== ATAD2B (Bromo domain-containing protein), Gallus gallus ==

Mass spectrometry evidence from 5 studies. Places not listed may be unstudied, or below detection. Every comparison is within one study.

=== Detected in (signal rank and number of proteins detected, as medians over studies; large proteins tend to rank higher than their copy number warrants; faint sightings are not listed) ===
• bursa of Fabricius (Gallus gallus with Reticuloendotheliosis virus): #640 of 5600 (1 study)
• DT40 cells: #2500 of 6100 (1 study)
• chondrogenic micromass culture: #3600 of 5900 (1 study)

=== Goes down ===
• day 6 vs day 1 of chondrogenic culture, in chondrogenic micromass cultures from chicken embryonic limb bud chondroprogenitor cells: 2.5-fold (n=3)

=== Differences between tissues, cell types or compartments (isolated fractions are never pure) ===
• migrasomes (collagen) vs cell body, in Gallus gallus embryo cells: 2-fold lower (n=3)
• migrasomes (trypsin) vs cell body, in Gallus gallus embryo cells: 2-fold lower (n=2)

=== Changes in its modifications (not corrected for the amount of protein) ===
• S918 phosphorylation (A0A1D5PXZ4): 4 h incubation at 37.8 °C vs diapause, in chicken embryos (blastoderm): 1.8-fold higher (n=3)